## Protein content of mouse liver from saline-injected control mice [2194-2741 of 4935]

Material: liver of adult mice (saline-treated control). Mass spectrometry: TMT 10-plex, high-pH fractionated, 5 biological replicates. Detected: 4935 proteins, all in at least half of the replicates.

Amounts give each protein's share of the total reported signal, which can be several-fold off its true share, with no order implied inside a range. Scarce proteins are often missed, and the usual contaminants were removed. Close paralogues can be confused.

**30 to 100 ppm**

| Gene | Description |
| --- | --- |
| Abcb10 | ATP-binding cassette sub-family B member 10, mitochondrial |
| Abcb6 | ATP-binding cassette sub-family B member 6 |
| Abcd1 | ATP-binding cassette sub-family D member 1 |
| Abcf2 | ATP-binding cassette sub-family F member 2 |
| Abcf3 | ATP-binding cassette sub-family F member 3 |
| Abcg2 | Broad substrate specificity ATP-binding cassette transporter ABCG2 |
| Abhd15 | Protein ABHD15 |
| Abhd16a | Phosphatidylserine lipase ABHD16A |
| Acbd3 | Golgi resident protein GCP60 |
| Acot2 | Acyl-coenzyme A thioesterase 2, mitochondrial |
| Acot7 | Cytosolic acyl coenzyme A thioester hydrolase |
| Adprs | ADP-ribosylhydrolase ARH3 |
| Agk | Acylglycerol kinase, mitochondrial |
| Agmo | Alkylglycerol monooxygenase |
| Aip | AH receptor-interacting protein |
| Akt1s1 | Proline-rich AKT1 substrate 1 |
| Alg2 | Alpha-1,3/1,6-mannosyltransferase ALG2 |
| Alg5 | Dolichyl-phosphate beta-glucosyltransferase |
| Als2 | Alsin |
| Ambp | Protein AMBP |
| Amfr | E3 ubiquitin-protein ligase AMFR |
| Amy1 | Alpha-amylase 1 |
| Ap4e1 | AP-4 complex subunit epsilon-1 |
| Apoh | Beta-2-glycoprotein 1 |
| Araf | Serine/threonine-protein kinase A-Raf |
| Arhgap1 | Rho GTPase-activating protein 1 |
| Arhgap35 | Rho GTPase-activating protein 35 |
| Arl1 | ADP-ribosylation factor-like protein 1 |
| Armc1 | Armadillo repeat-containing protein 1 |
| Arsb | Arylsulfatase B |
| Atg16l1 | Autophagy-related protein 16-1 |
| Atp2b1 | Plasma membrane calcium-transporting ATPase 1 |
| Atp6v0a1 | V-type proton ATPase 116 kDa subunit a 1 |
| Atp6v1d | V-type proton ATPase subunit D |
| Bag5 | BAG family molecular chaperone regulator 5 |
| Banf1 | Barrier-to-autointegration factor |
| Baz1b | Tyrosine-protein kinase BAZ1B |
| Bco2 | Carotenoid-cleaving dioxygenase, mitochondrial |
| Bdh2 | Dehydrogenase/reductase SDR family member 6 |
| Bin1 | Myc box-dependent-interacting protein 1 |
| Bnip1 | Vesicle transport protein SEC20 |
| Bnip3 | BCL2/adenovirus E1B 19 kDa protein-interacting protein 3 |
| Brk1 | Protein BRICK1 |
| Bst2 | Bone marrow stromal antigen 2 |
| C8a | Complement component C8 alpha chain |
| Ca14 | Carbonic anhydrase 14 |
| Cab39l | Calcium-binding protein 39-like |
| Cadm1 | Cell adhesion molecule 1 |
| Capns1 | Calpain small subunit 1 |
| Capza1 | F-actin-capping protein subunit alpha-1 |
| Casp8 | Caspase-8 |
| Ccar1 | Cell division cycle and apoptosis regulator protein 1 |
| Ccdc124 | Coiled-coil domain-containing protein 124 |
| Ccdc22 | Coiled-coil domain-containing protein 22 |
| Ccdc51 | Mitochondrial potassium channel |
| Cd163 | Scavenger receptor cysteine-rich type 1 protein M130 |
| Cdc42ep4 | Cdc42 effector protein 4 |
| Cdh1 | Cadherin-1 |
| Cdipt | CDP-diacylglycerol--inositol 3-phosphatidyltransferase |
| Ceacam1 | Cell adhesion molecule CEACAM1 |
| Celf1 | CUGBP Elav-like family member 1 |
| Cert1 | Ceramide transfer protein |
| Cgnl1 | Cingulin-like protein 1 |
| Cherp | Calcium homeostasis endoplasmic reticulum protein |
| Chmp1a | Charged multivesicular body protein 1a |
| Chmp1b1 | Charged multivesicular body protein 1B1 |
| Chmp2a | Charged multivesicular body protein 2a |
| Chmp3 | Charged multivesicular body protein 3 |
| Chtop | Chromatin target of PRMT1 protein |
| Ciao3 | Cytosolic iron-sulfur assembly component 3 |
| Ckap4 | Cytoskeleton-associated protein 4 |
| Cmtr1 | Cap-specific mRNA (nucleoside-2'-O-)-methyltransferase 1 |
| Colgalt1 | Procollagen galactosyltransferase 1 |
| Cops7a | COP9 signalosome complex subunit 7a |
| Coq5 | 2-methoxy-6-polyprenyl-1,4-benzoquinol methylase, mitochondrial |
| Cox15 | Heme A synthase COX15 |
| Cox7a2l | Cytochrome c oxidase subunit 7A2-like, mitochondrial |
| Cpsf2 | Cleavage and polyadenylation specificity factor subunit 2 |
| Cpsf6 | Cleavage and polyadenylation specificity factor subunit 6 |
| Creg1 | Protein CREG1 |
| Creld2 | Protein disulfide isomerase Creld2 |
| Crk | Adapter molecule crk |
| Crp | C-reactive protein |
| Ctsf | Cathepsin F |
| Ctsl | Procathepsin L |
| Cul4b | Cullin-4B |
| Cwc15 | Spliceosome-associated protein CWC15 homolog |
| Cxadr | Coxsackievirus and adenovirus receptor homolog |
| Cybb | NADPH oxidase 2 |
| Cyp2b10 | Cytochrome P450 2B10 |
| Cyp2d9 | Cytochrome P450 2D9 |
| Cyp7a1 | Cytochrome P450 7A1 |
| Czib | CXXC motif containing zinc binding protein |
| Daam1 | Disheveled-associated activator of morphogenesis 1 |
| Dab2 | Disabled homolog 2 |
| Dap3 | Small ribosomal subunit protein mS29 |
| Dcaf11 | DDB1- and CUL4-associated factor 11 |
| Dctn4 | Dynactin subunit 4 |
| Ddah2 | Putative hydrolase DDAH2 |
| Ddrgk1 | DDRGK domain-containing protein 1 |
| Dennd10 | DENN domain-containing protein 10 |
| Dennd4c | DENN domain-containing protein 4C |
| Deptor | DEP domain-containing mTOR-interacting protein |
| Dhodh | Dihydroorotate dehydrogenase (quinone), mitochondrial |
| Dhx29 | ATP-dependent RNA helicase DHX29 |
| Dhx30 | ATP-dependent RNA helicase DHX30 |
| Dnajb2 | DnaJ homolog subfamily B member 2 |
| Dnajc1 | DnaJ homolog subfamily C member 1 |
| Dnajc2 | DnaJ homolog subfamily C member 2 |
| Dnajc8 | DnaJ homolog subfamily C member 8 |
| Dpp9 | Dipeptidyl peptidase 9 |
| Dusp3 | Dual specificity protein phosphatase 3 |
| Dynll2 | Dynein light chain 2, cytoplasmic |
| Dynlrb1 | Dynein light chain roadblock-type 1 |
| Ears2 | Nondiscriminating glutamyl-tRNA synthetase EARS2, mitochondrial |
| Ece1 | Endothelin-converting enzyme 1 |
| Ecm1 | Extracellular matrix protein 1 |
| Ecsit | Evolutionarily conserved signaling intermediate in Toll pathway, mitochondrial |
| Eef1e1 | Eukaryotic translation elongation factor 1 epsilon-1 |
| Eif1 | Eukaryotic translation initiation factor 1 |
| Eif2ak2 | Interferon-induced, double-stranded RNA-activated protein kinase |
| Eif2b1 | Translation initiation factor eIF2B subunit alpha |
| Emc10 | ER membrane protein complex subunit 10 |
| Emc2 | ER membrane protein complex subunit 2 |
| Emc3 | ER membrane protein complex subunit 3 |
| Emc7 | Endoplasmic reticulum membrane protein complex subunit 7 |
| Emilin1 | EMILIN-1 |
| Eno3 | Beta-enolase |
| Eny2 | Transcription and mRNA export factor ENY2 |
| Esrp2 | Epithelial splicing regulatory protein 2 |
| Ezr | Ezrin |
| Fads6 | Fatty acid desaturase 6 |
| Faf1 | FAS-associated factor 1 |
| Fam114a1 | Protein Noxp20 |
| Fam136a | Protein FAM136A |
| Fam91a1 | Protein FAM91A1 |
| Fam98a | Protein FAM98A |
| Fbxo22 | F-box only protein 22 |
| Fcgr2 | Low affinity immunoglobulin gamma Fc region receptor II |
| Fermt3 | Fermitin family homolog 3 |
| Fetub | Fetuin-B |
| Fhit | Bis(5'-adenosyl)-triphosphatase |
| Fkbp1a | Peptidyl-prolyl cis-trans isomerase FKBP1A |
| Fuom | Fucose mutarotase |
| Galk2 | N-acetylgalactosamine kinase |
| Galt | Galactose-1-phosphate uridylyltransferase |
| Ganc | Neutral alpha-glucosidase C |
| Gba1 | Lysosomal acid glucosylceramidase |
| Gbp2 | Guanylate-binding protein 2 |
| Gfpt1 | Glutamine--fructose-6-phosphate aminotransferase [isomerizing] 1 |
| Gga1 | ADP-ribosylation factor-binding protein GGA1 |
| Ggt5 | Glutathione hydrolase 5 proenzyme |
| Gid8 | Glucose-induced degradation protein 8 homolog |
| Gigyf2 | GRB10-interacting GYF protein 2 |
| Glb1 | Beta-galactosidase |
| Glrx | Glutaredoxin-1 |
| Glyr1 | Cytokine-like nuclear factor N-PAC |
| Gmfb | Glia maturation factor beta |
| Gmppb | Mannose-1-phosphate guanylyltransferase catalytic subunit beta |
| Gna13 | Guanine nucleotide-binding protein subunit alpha-13 |
| Gng12 | Guanine nucleotide-binding protein G(I)/G(S)/G(O) subunit gamma-12 |
| Golga4 | Golgin subfamily A member 4 |
| Gosr1 | Golgi SNAP receptor complex member 1 |
| Gpc4 | Glypican-4 |
| Gtf2f2 | General transcription factor IIF subunit 2 |
| Gtf2i | General transcription factor II-I |
| Gucy1b1 | Guanylate cyclase soluble subunit beta-1 |
| Guk1 | Guanylate kinase |
| Gvin1 | Interferon-induced very large GTPase 1 |
| H1-1 | Histone H1.1 |
| Hars2 | Histidine--tRNA ligase, mitochondrial |
| Hdac6 | Protein deacetylase HDAC6 |
| Hdgfl2 | Hepatoma-derived growth factor-related protein 2 |
| Hdhd2 | Haloacid dehalogenase-like hydrolase domain-containing protein 2 |
| Hnrnph2 | Heterogeneous nuclear ribonucleoprotein H2 |
| Hs1bp3 | HCLS1-binding protein 3 |
| Hspa13 | Heat shock 70 kDa protein 13 |
| Htatsf1 | 17S U2 SnRNP complex component HTATSF1 |
| Iba57 | Iron-sulfur cluster assembly factor IBA57, mitochondrial |
| Icam1 | Intercellular adhesion molecule 1 |
| Idnk | Probable gluconokinase |
| Ifit3 | Interferon-induced protein with tetratricopeptide repeats 3 |
| Ifitm2 | Interferon-induced transmembrane protein 2 |
| Igbp1 | Immunoglobulin-binding protein 1 |
| Igf2r | Cation-independent mannose-6-phosphate receptor |
| Igfals | Insulin-like growth factor-binding protein complex acid labile subunit |
| Ik | Protein Red |
| Il16 | Pro-interleukin-16 |
| Inhca | Inhibitor of carbonic anhydrase |
| Insr | Insulin receptor |
| Isg15 | Ubiquitin-like protein ISG15 |
| Ist1 | IST1 homolog |
| Itga5 | Integrin alpha-5 |
| Itpr1 | Inositol 1,4,5-trisphosphate-gated calcium channel ITPR1 |
| Kank2 | KN motif and ankyrin repeat domain-containing protein 2 |
| Kgd4 | Alpha-ketoglutarate dehydrogenase component 4 |
| L3hypdh | Trans-L-3-hydroxyproline dehydratase |
| Lancl1 | Glutathione S-transferase LANCL1 |
| Larp4b | La-related protein 4B |
| Lars2 | Probable leucine--tRNA ligase, mitochondrial |
| Lcat | Phosphatidylcholine-sterol acyltransferase |
| Ldah | Lipid droplet-associated hydrolase |
| Ldhb | L-lactate dehydrogenase B chain |
| Lgals3 | Galectin-3 |
| Lgmn | Legumain |
| Lpcat3 | Lysophospholipid acyltransferase 5 |
| Lrrc40 | Leucine-rich repeat-containing protein 40 |
| Lsm14a | Protein LSM14 homolog A |
| Lsm2 | U6 snRNA-associated Sm-like protein LSm2 |
| Map2k1 | Dual specificity mitogen-activated protein kinase kinase 1 |
| Map2k4 | Dual specificity mitogen-activated protein kinase kinase 4 |
| Mapk14 | Mitogen-activated protein kinase 14 |
| Mapk9 | Mitogen-activated protein kinase 9 |
| Mapkapk2 | MAP kinase-activated protein kinase 2 |
| Mapre3 | Microtubule-associated protein RP/EB family member 3 |
| Marcksl1 | MARCKS-related protein |
| Mcat | Malonyl-CoA-acyl carrier protein transacylase, mitochondrial |
| Mcu | Calcium uniporter protein, mitochondrial |
| Mib1 | E3 ubiquitin-protein ligase MIB1 |
| Micos13 | MICOS complex subunit MIC13 |
| Mien1 | Migration and invasion enhancer 1 |
| Mipep | Mitochondrial intermediate peptidase |
| Mon2 | Protein MON2 homolog |
| Mpi | Mannose-6-phosphate isomerase |
| Mprip | Myosin phosphatase Rho-interacting protein |
| Mpv17 | Mitochondrial inner membrane protein Mpv17 |
| Mrpl1 | Large ribosomal subunit protein uL1m |
| Mrpl15 | Large ribosomal subunit protein uL15m |
| Mrpl16 | Large ribosomal subunit protein uL16m |
| Mrpl17 | Large ribosomal subunit protein bL17m |
| Mrpl21 | Large ribosomal subunit protein bL21m |
| Mrpl28 | Large ribosomal subunit protein bL28m |
| Mrpl3 | Large ribosomal subunit protein uL3m |
| Mrpl30 | Large ribosomal subunit protein uL30m |
| Mrpl4 | Large ribosomal subunit protein uL4m |
| Mrpl43 | Large ribosomal subunit protein mL43 |
| Mrpl44 | Large ribosomal subunit protein mL44 |
| Mrpl45 | Large ribosomal subunit protein mL45 |
| Mrpl46 | Large ribosomal subunit protein mL46 |
| Mrpl49 | Large ribosomal subunit protein mL49 |
| Mrpl54 | Large ribosomal subunit protein mL54 |
| Mrpl55 | Large ribosomal subunit protein mL55 |
| Mrpl58 | Large ribosomal subunit protein mL62 |
| Mrpl9 | Large ribosomal subunit protein bL9m |
| Mrps10 | Small ribosomal subunit protein uS10m |
| Mrps18a | Large ribosomal subunit protein mL66 |
| Mrps31 | Small ribosomal subunit protein mS31 |
| Mrps6 | Small ribosomal subunit protein bS6m |
| Mrps7 | Small ribosomal subunit protein uS7m |
| Msmo1 | Methylsterol monooxygenase 1 |
| Msrb2 | Methionine-R-sulfoxide reductase B2, mitochondrial |
| Mthfs | 5-formyltetrahydrofolate cyclo-ligase |
| Mtres1 | Mitochondrial transcription rescue factor 1 |
| Mtrex | Exosome RNA helicase MTR4 |
| Mtss1 | Protein MTSS 1 |
| Mtx1 | Metaxin-1 |
| Myh1 | Myosin-1 |
| Myo9b | Unconventional myosin-IXb |
| Naa10/Naa11 | N-alpha-acetyltransferase 10 |
| Nadsyn1 | Glutamine-dependent NAD(+) synthetase |
| Nae1 | NEDD8-activating enzyme E1 regulatory subunit |
| Nap1l4 | Nucleosome assembly protein 1-like 4 |
| Nasp | Nuclear autoantigenic sperm protein |
| Ncbp1 | Nuclear cap-binding protein subunit 1 |
| Nck1 | SH2/SH3 adapter protein Nck1 |
| Ndufb1 | NADH dehydrogenase [ubiquinone] 1 beta subcomplex subunit 1 |
| Ndufb7 | NADH dehydrogenase [ubiquinone] 1 beta subcomplex subunit 7 |
| Ndufb9 | NADH dehydrogenase [ubiquinone] 1 beta subcomplex subunit 9 |
| Nemf | Ribosome quality control complex subunit NEMF |
| Ngly1 | Peptide-N(4)-(N-acetyl-beta-glucosaminyl)asparagine amidase |
| Nherf2 | Na(+)/H(+) exchange regulatory cofactor NHE-RF2 |
| Nhlrc2 | NHL repeat-containing protein 2 |
| Niban1 | Protein Niban 1 |
| Nipsnap2 | Protein NipSnap homolog 2 |
| Nme3 | Nucleoside diphosphate kinase 3 |
| Nop16 | Nucleolar protein 16 |
| Npc1 | NPC intracellular cholesterol transporter 1 |
| Nptn | Neuroplastin |
| Nr3c1 | Glucocorticoid receptor |
| Nsun2 | RNA cytosine C(5)-methyltransferase NSUN2 |
| Nt5c2 | Cytosolic purine 5'-nucleotidase |
| Nub1 | NEDD8 ultimate buster 1 |
| Nubpl | Iron-sulfur cluster transfer protein NUBPL |
| Nudcd2 | NudC domain-containing protein 2 |
| Nudt5 | ADP-sugar pyrophosphatase |
| Numb | Protein numb homolog |
| Nup155 | Nuclear pore complex protein Nup155 |
| Nup210 | Nuclear pore membrane glycoprotein 210 |
| Nup50 | Nuclear pore complex protein Nup50 |
| Nup62 | Nuclear pore glycoprotein p62 |
| Nutf2 | Nuclear transport factor 2 |
| Ormdl2 | ORM1-like protein 2 |
| Os9 | Protein OS-9 |
| Osbpl8 | Oxysterol-binding protein-related protein 8 |
| Oxa1l | Mitochondrial inner membrane protein OXA1L |
| Oxsr1 | Serine/threonine-protein kinase OSR1 |
| P06330 | Ig heavy chain V region AC38 205.12 |
| Paip1 | Polyadenylate-binding protein-interacting protein 1 |
| Pak2 | Serine/threonine-protein kinase PAK 2 |
| Palld | Palladin |
| Paqr9 | Membrane progesterone receptor epsilon |
| Parl | Presenilin-associated rhomboid-like protein, mitochondrial |
| Parp12 | Protein mono-ADP-ribosyltransferase PARP12 |
| Pawr | PRKC apoptosis WT1 regulator protein |
| Pcna | Proliferating cell nuclear antigen |
| Pdcd10 | Programmed cell death protein 10 |
| Pdcd4 | Programmed cell death protein 4 |
| Pdcd6 | Programmed cell death protein 6 |
| Pde2a | cGMP-dependent 3',5'-cyclic phosphodiesterase |
| Pds5b | Sister chromatid cohesion protein PDS5 homolog B |
| Pef1 | Peflin |
| Pepd | Xaa-Pro dipeptidase |
| Pex11b | Peroxisomal membrane protein 11B |
| Pex11g | Peroxisomal membrane protein 11C |
| Pex3 | Peroxisomal biogenesis factor 3 |
| Pfdn1 | Prefoldin subunit 1 |
| Pfdn2 | Prefoldin subunit 2 |
| Pfdn5 | Prefoldin subunit 5 |
| Pfdn6 | Prefoldin subunit 6 |
| Pfkm | ATP-dependent 6-phosphofructokinase, muscle type |
| Pgghg | Protein-glucosylgalactosylhydroxylysine glucosidase |
| Phf5a | PHD finger-like domain-containing protein 5A |
| Pik3c2a | Phosphatidylinositol 4-phosphate 3-kinase C2 domain-containing subunit alpha |
| Pik3r1 | Phosphatidylinositol 3-kinase regulatory subunit alpha |
| Pip4k2b | Phosphatidylinositol 5-phosphate 4-kinase type-2 beta |
| Pla2g15 | Lysosomal phospholipase A and acyltransferase |
| Plekha6 | Pleckstrin homology domain-containing family A member 6 |
| Plod1 | Procollagen-lysine,2-oxoglutarate 5-dioxygenase 1 |
| Pml | Protein PML |
| Polr2a | DNA-directed RNA polymerase II subunit RPB1 |
| Ppfibp1 | Liprin-beta-1 |
| Ppfibp2 | Liprin-beta-2 |
| Ppm1f | Protein phosphatase 1F |
| Ppox | Protoporphyrinogen oxidase |
| Ppp1cb | Serine/threonine-protein phosphatase PP1-beta catalytic subunit |
| Ppp1r12a | Protein phosphatase 1 regulatory subunit 12A |
| Ppp3ca/Ppp3cb | Protein phosphatase 3 catalytic subunit alpha |
| Ppp3r1 | Calcineurin subunit B type 1 |
| Ppp4r3a | Serine/threonine-protein phosphatase 4 regulatory subunit 3A |
| Ppp6r1 | Serine/threonine-protein phosphatase 6 regulatory subunit 1 |
| Prcp | Lysosomal Pro-X carboxypeptidase |
| Prelp | Prolargin |
| Prmt5 | Protein arginine N-methyltransferase 5 |
| Prp4k | Serine/threonine-protein kinase PRP4 homolog |
| Prpf40a | Pre-mRNA-processing factor 40 homolog A |
| Prpsap2 | Phosphoribosyl pyrophosphate synthase-associated protein 2 |
| Psmb9 | Proteasome subunit beta type-9 |
| Psme3 | Proteasome activator complex subunit 3 |
| Psme4 | Proteasome activator complex subunit 4 |
| Ptbp3 | Polypyrimidine tract-binding protein 3 |
| Ptcd2 | Pentatricopeptide repeat-containing protein 2, mitochondrial |
| Ptgs1 | Prostaglandin G/H synthase 1 |
| Ptk2 | Focal adhesion kinase 1 |
| Ptpmt1 | Phosphatidylglycerophosphatase and protein-tyrosine phosphatase 1 |
| Ptpn23 | Tyrosine-protein phosphatase non-receptor type 23 |
| Ptprd | Receptor-type tyrosine-protein phosphatase delta |
| Pts | 6-pyruvoyl tetrahydrobiopterin synthase |
| Pyroxd2 | Pyridine nucleotide-disulfide oxidoreductase domain-containing protein 2 |
| Rab3gap2 | Rab3 GTPase-activating protein non-catalytic subunit |
| Rabep1 | Rab GTPase-binding effector protein 1 |
| Rabgap1 | Rab GTPase-activating protein 1 |
| Rabggtb | Geranylgeranyl transferase type-2 subunit beta |
| Rala | Ras-related protein Ral-A |
| Rap2c | Ras-related protein Rap-2c |
| Rbks | Ribokinase |
| Rbm10 | RNA-binding protein 10 |
| Rbm17 | Splicing factor 45 |
| Rbm39 | RNA-binding protein 39 |
| Rcn1 | Reticulocalbin-1 |
| Rcn2 | Reticulocalbin-2 |
| Rdh14 | Retinol dehydrogenase 14 |
| Rexo2 | Oligoribonuclease, mitochondrial |
| Rfk | Riboflavin kinase |
| Rnaset2b/Rnaset2a | Ribonuclease T2-B |
| Rock2 | Rho-associated protein kinase 2 |
| Rpl36 | Large ribosomal subunit protein eL36 |
| Rpl37 | Large ribosomal subunit protein eL37 |
| Rpl39 | Large ribosomal subunit protein eL39 |
| Rplp1 | Large ribosomal subunit protein P1 |
| Rps6ka1/Rps6ka2 | Ribosomal protein S6 kinase alpha-1 |
| Rufy1 | RUN and FYVE domain-containing protein 1 |
| S100a10 | Protein S100-A10 |
| S100a11 | Protein S100-A11 |
| S100a9 | Protein S100-A9 |
| Sae1 | SUMO-activating enzyme subunit 1 |
| Safb2 | Scaffold attachment factor B2 |
| Sar1a | Small COPII coat GTPase SAR1A |
| Sart1 | U4/U6.U5 tri-snRNP-associated protein 1 |
| Sbf1 | Myotubularin-related protein 5 |
| Scd1 | Acyl-CoA desaturase 1 |
| Sco1 | Protein SCO1 homolog, mitochondrial |
| Scrib | Protein scribble homolog |
| Scyl2 | SCY1-like protein 2 |
| Sdf4 | 45 kDa calcium-binding protein |
| Sdhc | Succinate dehydrogenase cytochrome b560 subunit, mitochondrial |
| Sec31b | Protein transport protein Sec31B |
| Sel1l | Protein sel-1 homolog 1 |
| Septin4 | Septin-4 |
| Serpind1 | Heparin cofactor 2 |
| Sf3b5 | Splicing factor 3B subunit 5 |
| Sf3b6 | Splicing factor 3B subunit 6 |
| Sfxn5 | Sideroflexin-5 |
| Sgk2 | Serine/threonine-protein kinase Sgk2 |
| Sh3bgrl | Adapter Sh3bgrl |
| Sh3bgrl2 | SH3 domain-binding glutamic acid-rich-like protein 2 |
| Sh3bgrl3 | SH3 domain-binding glutamic acid-rich-like protein 3 |
| Sh3glb1 | Endophilin-B1 |
| Shroom1 | Protein Shroom1 |
| Sigmar1 | Sigma non-opioid intracellular receptor 1 |
| Slain2 | SLAIN motif-containing protein 2 |
| Slc25a45 | Solute carrier family 25 member 45 |
| Slc27a4 | Long-chain fatty acid transport protein 4 |
| Slc33a1 | Acetyl-coenzyme A transporter 1 |
| Slc38a4 | Sodium-coupled neutral amino acid transporter 4 |
| Slc3a2 | Amino acid transporter heavy chain SLC3A2 |
| Slc7a2 | Cationic amino acid transporter 2 |
| Sltm | SAFB-like transcription modulator |
| Smap2 | Stromal membrane-associated protein 2 |
| Smarcc2 | SWI/SNF complex subunit SMARCC2 |
| Smu1 | WD40 repeat-containing protein SMU1 |
| Snap47 | Synaptosomal-associated protein 47 |
| Snf8 | Vacuolar-sorting protein SNF8 |
| Snrpb2 | U2 small nuclear ribonucleoprotein B'' |
| Snw1 | SNW domain-containing protein 1 |
| Snx18 | Sorting nexin-18 |
| Snx3 | Sorting nexin-3 |
| Sptlc2 | Serine palmitoyltransferase 2 |
| Sra1 | Steroid receptor RNA activator 1 |
| Srp14 | Signal recognition particle 14 kDa protein |
| Srr | Serine racemase |
| Srsf10 | Serine/arginine-rich splicing factor 10 |
| Srsf4 | Serine/arginine-rich splicing factor 4 |
| Ssr3 | Translocon-associated protein subunit gamma |
| Stag2 | Cohesin subunit SA-2 |
| Stam | Signal transducing adapter molecule 1 |
| Stam2 | Signal transducing adapter molecule 2 |
| Stard5 | StAR-related lipid transfer protein 5 |
| Stat2 | Signal transducer and activator of transcription 2 |
| Steap3 | Metalloreductase STEAP3 |
| Stmn1 | Stathmin |
| Sult1c2 | Sulfotransferase 1C2 |
| Supv3l1 | ATP-dependent RNA helicase SUPV3L1, mitochondrial |
| Swap70 | Switch-associated protein 70 |
| Synj2bp | Synaptojanin-2-binding protein |
| Tagln | Transgelin |
| Tango2 | Transport and Golgi organization 2 homolog |
| Tap1 | Antigen peptide transporter 1 |
| Tars2 | Threonine--tRNA ligase, mitochondrial |
| Tat | Tyrosine aminotransferase |
| Tbc1d8b | TBC1 domain family member 8B |
| Tcerg1 | Transcription elongation regulator 1 |
| Tgfbi | Transforming growth factor-beta-induced protein ig-h3 |
| Thrsp | Thyroid hormone-inducible hepatic protein |
| Thumpd1 | THUMP domain-containing protein 1 |
| Tial1/Tia1 | Nucleolysin TIAR |
| Tlcd2 | TLC domain-containing protein 2 |
| Tm9sf4 | Transmembrane 9 superfamily member 4 |
| Tmco1 | Calcium load-activated calcium channel |
| Tmlhe | Trimethyllysine dioxygenase, mitochondrial |
| Tnni2 | Troponin I, fast skeletal muscle |
| Tnpo2 | Transportin-2 |
| Tomm20 | Mitochondrial import receptor subunit TOM20 homolog |
| Tomm22 | Mitochondrial import receptor subunit TOM22 homolog |
| Tomm5 | Mitochondrial import receptor subunit TOM5 homolog |
| Tomm7 | Mitochondrial import receptor subunit TOM7 homolog |
| Trappc12 | Trafficking protein particle complex subunit 12 |
| Trim14 | Tripartite motif-containing protein 14 |
| Trip12 | E3 ubiquitin-protein ligase TRIP12 |
| Trmt10c | tRNA methyltransferase 10 homolog C |
| Tsfm | Elongation factor Ts, mitochondrial |
| Tstd3 | Thiosulfate sulfurtransferase/rhodanese-like domain-containing protein 3 |
| Ttc39c | Tetratricopeptide repeat protein 39C |
| Ttll12 | Tubulin--tyrosine ligase-like protein 12 |
| Txlna | Alpha-taxilin |
| U2af1 | Splicing factor U2AF 35 kDa subunit |
| U2af2 | Splicing factor U2AF 65 kDa subunit |
| Uba5 | Ubiquitin-like modifier-activating enzyme 5 |
| Ube2h | Ubiquitin-conjugating enzyme E2 H |
| Ube2k | Ubiquitin-conjugating enzyme E2 K |
| Ube2l6 | Ubiquitin/ISG15-conjugating enzyme E2 L6 |
| Ube4a | Ubiquitin conjugation factor E4 A |
| Ubfd1 | Ubiquitin domain-containing protein UBFD1 |
| Ubqln2 | Ubiquilin-2 |
| Ubtf | Nucleolar transcription factor 1 |
| Ufm1 | Ubiquitin-fold modifier 1 |
| Usp39 | Ubiquitin carboxyl-terminal hydrolase 39 |
| Usp4 | Ubiquitin carboxyl-terminal hydrolase 4 |
| Vamp4 | Vesicle-associated membrane protein 4 |
| Vamp7 | Vesicle-associated membrane protein 7 |
| Vars2 | Valine--tRNA ligase, mitochondrial |
| Vkorc1l1 | Vitamin K epoxide reductase complex subunit 1-like protein 1 |
| Vnn1 | Pantetheinase |
| Vps11 | Vacuolar protein sorting-associated protein 11 homolog |
| Vps28 | Vacuolar protein sorting-associated protein 28 homolog |
| Vps45 | Vacuolar protein sorting-associated protein 45 |
| Vta1 | Vacuolar protein sorting-associated protein VTA1 homolog |
| Wasf2 | Actin-binding protein WASF2 |
| Washc4 | WASH complex subunit 4 |
| Wdr11 | WD repeat-containing protein 11 |
| Wdr91 | WD repeat-containing protein 91 |
| Xpnpep3 | Xaa-Pro aminopeptidase 3 |
| Xrcc5 | X-ray repair cross-complementing protein 5 |
| Xrcc6 | X-ray repair cross-complementing protein 6 |
| Xrn2 | 5'-3' exoribonuclease 2 |
| Yap1 | Transcriptional coactivator YAP1 |
| Yes1 | Tyrosine-protein kinase Yes |
| Yy1 | Transcriptional repressor protein YY1 |
| Zbtb8os | Protein archease |
| Zc3h18 | Zinc finger CCCH domain-containing protein 18 |
| Znf638 | Zinc finger protein 638 |
| Znfx1 | NFX1-type zinc finger-containing protein 1 |
| Zpr1 | Zinc finger protein ZPR1 |

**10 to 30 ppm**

| Gene name | Name |
| --- | --- |
| Abca8b | ABC-type organic anion transporter ABCA8B |
| Agpat2 | 1-acyl-sn-glycerol-3-phosphate acyltransferase beta |
| Arhgap17 | Rho GTPase-activating protein 17 |
| Commd8 | COMM domain-containing protein 8 |
| Cops6 | COP9 signalosome complex subunit 6 |
| Crkl | Crk-like protein |
| Cstf2 | Cleavage stimulation factor subunit 2 |
| Eif2b4 | Translation initiation factor eIF2B subunit delta |
| Galnt2 | Polypeptide N-acetylgalactosaminyltransferase 2 |
| Glg1 | Golgi apparatus protein 1 |
| Gmpr2 | GMP reductase 2 |
| Gnai3/Gnai1 | Guanine nucleotide-binding protein G(i) subunit alpha-3 |
| Golim4 | Golgi integral membrane protein 4 |
| H1-3 | Histone H1.3 |
| Hao2 | 2-Hydroxyacid oxidase 2 |
| Hectd3 | E3 ubiquitin-protein ligase HECTD3 |
| Htra2 | Serine protease HTRA2, mitochondrial |
| Itm2b | Integral membrane protein 2B |
| Kif21a | Kinesin-like protein KIF21A |
| Man2c1 | Alpha-mannosidase 2C1 |
| Mbnl1/Mbnl2/Mbnl3 | Muscleblind-like protein 1 |
| Mix23 | Protein MIX23 |
| Mob1a/Mob1b | MOB kinase activator 1A |
| Nktr | NK-tumor recognition protein |
| Oxr1 | Oxidation resistance protein 1 |
| Ptrhd1 | Putative peptidyl-tRNA hydrolase PTRHD1 |
| Rab43 | Ras-related protein Rab-43 |
| Rapgef4 | Rap guanine nucleotide exchange factor 4 |
| Retreg3 | Reticulophagy regulator 3 |
| Scamp3 | Secretory carrier-associated membrane protein 3 |
| Sf3a3 | Splicing factor 3A subunit 3 |
| Snrnp40 | U5 small nuclear ribonucleoprotein 40 kDa protein |
| Stxbp2 | Syntaxin-binding protein 2 |
| Tcof1 | Treacle protein |
| Thyn1 | Thymocyte nuclear protein 1 |
| Tmem19 | Transmembrane protein 19 |